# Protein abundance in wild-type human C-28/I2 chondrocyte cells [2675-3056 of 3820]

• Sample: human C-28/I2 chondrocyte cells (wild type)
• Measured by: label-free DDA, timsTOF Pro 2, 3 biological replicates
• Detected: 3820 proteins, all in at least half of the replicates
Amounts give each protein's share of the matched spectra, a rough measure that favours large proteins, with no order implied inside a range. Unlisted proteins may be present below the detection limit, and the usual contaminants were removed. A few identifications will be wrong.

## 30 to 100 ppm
• AACS
• AARS2
• AASDHPPT
• ABHD14B
• ACOT2/ACOT1
• ACY1
• ADD2
• AFDN
• AFF4
• AFG2A
• AGFG1
• AGK
• ALDH3A2
• ALKBH5
• ANAPC4
• ANKRD13A
• ANXA8L1
• AP1S2
• AP3M1
• APOBEC3B
• APPL2
• ARHGEF10
• ARID1B
• ARL2
• ARMC1
• ARMC6
• ARMC8
• ASCC2
• ASF1A
• ASPSCR1
• ATAD3B
• ATE1
• ATG3
• ATL1
• ATP6AP1
• ATP6V1D
• ATP6V1G1
• ATR
• BCL7C
• BPNT1
• BRAT1
• BRD7
• BZW2
• C9orf78
• CAPN5
• CAPN7
• CCDC137
• CCDC97
• CCS
• CDC23
• CDH13
• CDKN2A
• CHAMP1
• CHCHD1
• CHID1
• CHMP7
• CLN6
• CLTB
• CMSS1
• CMTR1
• CNOT11
• CNOT7
• COA6
• COG7
• COL4A1
• COL4A2
• COX5A
• CPA4
• CPPED1
• CRMP1
• CTDSPL2
• CUX1
• CYP20A1
• DAXX
• DCPS
• DDAH1
• DDX19B
• DDX31
• DDX52
• DHODH
• DHX29
• DHX40
• DHX57
• DHX8
• DNAJC10
• DNM1
• DNTTIP1
• DPY19L1
• DPYSL5
• DYSF
• ECHDC1
• ECSIT
• EHMT1
• ELMOD2
• ELP3
• EMC4
• EMC7
• EML4
• ENY2
• EP300
• EPB41L5
• EPS8
• EXOC1
• EXOC6B
• EXOSC1
• FAM83D
• FASTKD2
• FBXO7
• FIBP
• FNDC3B
• FOXK1
• FRYL
• FZD2
• GALK1
• GBA1
• GBE1
• GBP1
• GEMIN4
• GGCT
• GGH
• GMFB
• GMPPA
• GNE
• GOLM2
• GPX4
• GPX7
• GSK3A
• GSTM4
• GTF2E2
• GYS1
• HACD2
• HEATR3
• HEBP2
• HERC4
• HIP1R
• HMMR
• HPF1
• HTT
• IFITM1/IFITM3/IFITM2
• IMP4
• IMPA1
• IMPDH1
• INF2
• INTS13
• INTS4
• IPO8
• IQCJ-SCHIP1/SCHIP1
• IRF2BP1
• ISCU
• ISOC2
• ITGA5
• ITPRID2
• JPT1
• KAT7
• KDSR
• KIF1B
• KIF2C
• LAMTOR2
• LANCL2
• LIMS1/LIMS2
• LIN7C
• LIPA
• LRRFIP2
• LSM6
• MACROD1
• MAGT1
• MAPRE2
• MARK2
• MEPCE
• MFAP1
• MGAT1
• MICALL1
• MICOS13
• MICU1
• MKRN2
• MLLT1
• MON2
• MPC2
• MPG
• MPHOSPH8
• MPP1
• MRPL14
• MRPL17
• MRPL2
• MRPL20
• MRPL23
• MRPL41
• MRPL43
• MRPL48
• MRPL51
• MRPL57
• MRPL58
• MRPS17
• MRPS30
• MTA3
• MTCH1
• MTOR
• MTPN
• MTR
• MTX2
• MYLK
• NADK2
• NBAS
• NCDN
• NCOR1
• NDRG2
• NDUFA4
• NDUFA5
• NDUFA6
• NDUFA7
• NDUFAF3
• NDUFAF4
• NDUFAF7
• NDUFB4
• NDUFS7
• NEDD1
• NEDD4
• NELFCD
• NEMF
• NOB1
• NOL7
• NOM1
• NOP10
• NOP53
• NRBP1
• NUBP1
• NUDCD2
• NUDT1
• NVL
• OPTN
• ORC4
• ORC5
• OSTC
• OXA1L
• PACS1
• PAK1IP1
• PARD3
• PARL
• PATL1
• PCBD1
• PCF11
• PHF2
• PIAS1/PIAS2
• PKN2
• PKP3
• PNKP
• POLR1G
• POLR2E
• PPFIBP1
• PPHLN1
• PPP1R7
• PPP1R9B
• PRNP
• PRPF38B
• PSAP
• PSMG1
• PTK7
• PVR
• PWP1
• PYCR3
• Q6ZSR9 Uncharacterized protein FLJ45252
• QNG1
• QPRT
• RAB12
• RAB2B
• RAB34
• RABL3
• RBBP9
• RBM28
• RBM7
• RCL1
• RELA
• RHEB
• RPRD1A
• RSRC2
• S100A16
• SENP1
• SEPTIN6
• SETD1A
• SETD4
• SFSWAP
• SGSH
• SH3KBP1
• SIRPA
• SLC25A35
• SLC27A2
• SLC39A14
• SLC7A6
• SMARCD1
• SMN1
• SNAP29
• SNX12
• SNX4
• SNX8
• SORT1
• SP3
• SPDL1
• SPNS1
• SPRYD7
• SQLE
• SRA1
• SRBD1
• SREK1
• SRGAP2
• SRPK2
• SSU72
• STAU2
• STIM1
• STK39
• STOM
• STX12
• STX16
• STXBP2
• STXBP3
• SUMO1P1/SUMO1
• SURF6
• TAF6L
• TASOR
• TBC1D15
• TBC1D23
• TCAF1
• TCEA2
• TCEAL4
• TFB2M
• TGOLN2
• THUMPD3
• THYN1
• TIGAR
• TKFC
• TM9SF1
• TMED1
• TMF1
• TOE1
• TP53I3
• TP53RK
• TRAF2
• TRAM1
• TRIP10
• TRMT2A
• TRPV2
• TSEN34
• TTI2
• UBE2C
• UBE2Q1
• UBE3C
• UBE4B
• UBFD1
• UBP1
• UBR5
• UBXN6
• UCHL3
• UFM1
• UFSP2
• UNC119B
• UQCC1
• UQCC2
• USF2
• USP11
• USP24
• USP48
• UTP3
• UTP6
• VIRMA
• VKORC1L1
• VPS4A
• WDR11
• WDR55
• WDR6
• WDR70
• WDR89
• WIPI2
• WRAP53
• XXYLT1
• ZBTB21
• ZC3HC1
• ZFYVE16
• ZNF148
• ZNF217
• ZNF346
• ZNF384
• ZNF592
• ZNF598